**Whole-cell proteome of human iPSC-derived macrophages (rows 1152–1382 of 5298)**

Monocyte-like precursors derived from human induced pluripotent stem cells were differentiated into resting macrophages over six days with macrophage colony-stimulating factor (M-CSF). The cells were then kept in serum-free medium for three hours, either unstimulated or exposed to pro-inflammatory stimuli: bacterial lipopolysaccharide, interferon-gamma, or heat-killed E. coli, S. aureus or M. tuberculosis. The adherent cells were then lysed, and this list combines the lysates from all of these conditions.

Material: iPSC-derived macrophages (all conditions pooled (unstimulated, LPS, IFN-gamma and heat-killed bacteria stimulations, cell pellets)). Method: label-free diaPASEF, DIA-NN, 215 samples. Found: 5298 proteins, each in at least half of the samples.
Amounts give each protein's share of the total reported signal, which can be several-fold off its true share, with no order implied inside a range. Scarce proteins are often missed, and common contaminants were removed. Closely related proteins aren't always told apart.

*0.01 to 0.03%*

• ABHD16A
• ACADS
• ACOT1
• ACY1
• ADAM10
• ADH7
• AIMP2
• ALAD
• ALG2
• ALYREF
• AMPD3
• ANKFY1
• AP2A1
• AP3D1
• ARF4
• ARFIP1
• ARL6IP5
• ARRB2
• ASAP1
• ATG7
• ATP6V1D
• BZW1
• CAMK1
• CAMK2D
• CARS1
• CCAR2
• CCDC93
• CD36
• CDC5L
• CDK5
• CHMP1B
• CHMP3
• CHMP4B
• CKAP4
• CKB
• CLCC1
• CLPTM1L
• CLTB
• CNPY2
• COX7A2
• CPNE1
• CPOX
• CPQ
• CPT2
• CRYZ
• CST3
• CTSH
• CYB5B
• CYP2S1
• CYTH4
• DCXR
• DEK
• DHCR24
• DHX15
• DLAT
• DOCK10
• DOK2
• DPM1
• DRG2
• DYNC1I2
• DYNC1LI1
• DYNC1LI2
• EEA1
• EFTUD2
• EIF1
• EIF3D
• EIF3H
• EIF3L
• EIF4A3
• EIF4E
• EIF4G2
• EIF5B
• ELMO1
• EMC1
• EML2
• EML4
• ENOPH1
• EPHX1
• ERAP1
• EXOC3
• FAF2
• FKBP8
• FLNB
• GAK
• GAPVD1
• GBE1
• GDI1
• GFM1
• GFPT1
• GIMAP1
• GLA
• GMFB
• GNAI3
• GOLPH3
• GPD2
• GPX4
• GRK2
• GRPEL1
• GSPT1
• HEBP1
• HIBADH
• HPCAL1
• HSD17B11
• HSDL2
• IARS2
• IDE
• IDH3A
• IFI35
• IFIT1
• IL16
• IMPDH2
• IRGQ
• IST1
• KARS1
• KPNA6
• LARS1
• LMNB2
• LONP1
• LRRC47
• LRRFIP1
• MAP1S
• MAVS
• MCCC2
• ME1
• MLEC
• MOGS
• MPP1
• MTCH1
• MX2
• MYO9B
• NDRG2
• NDUFA10
• NDUFA13
• NDUFA7
• NDUFB3
• NDUFB6
• NDUFS2
• NIPSNAP3A
• NLN
• NOP56
• NQO2
• OAS2
• OAS3
• OASL
• OCIAD1
• OGA
• OSBPL11
• OTUB1
• PAPSS1
• PCYOX1
• PDCD10
• PDCD5
• PDLIM2
• PFDN2
• PFKP
• PGRMC2
• PHGDH
• PI4K2A
• PKN1
• PLA2G15
• PLBD2
• PNN
• PPCS
• PPIH
• PPM1G
• PPP1CC
• PREP
• PRKAA1
• PRPSAP2
• PSMA5
• PSMC4
• PSME2
• PSME3
• PTGS1
• PUF60
• PYGB
• PYM1
• RAB43
• RAB9A
• RABL3
• RABL6
• RBM14
• RBM39
• RCC2
• RDH11
• RECQL
• RMDN3
• RNF213
• RO60
• RPL28
• RPL29
• SAMM50
• SCFD1
• SDSL
• SEC13
• SLC17A5
• SLC25A1
• SLC25A19
• SLC9A9
• SLK
• SMAP2
• SMARCA2
• SMC3
• SNRPD2
• SPNS1
• SRR
• STAMBP
• STOML2
• STRAP
• SUMF2
• SYNGR2
• TAPBP
• TARS1
• TFG
• THRAP3
• TIAL1
• TMCO1
• TMEM33
• TRIM21
• TRIM25
• TRPV2
• TUBB3
• UBAP1
• UBE2V2
• UBR4
• UFC1
• USP15
• VAMP7
• VPS4A
• WASHC3
• XRN2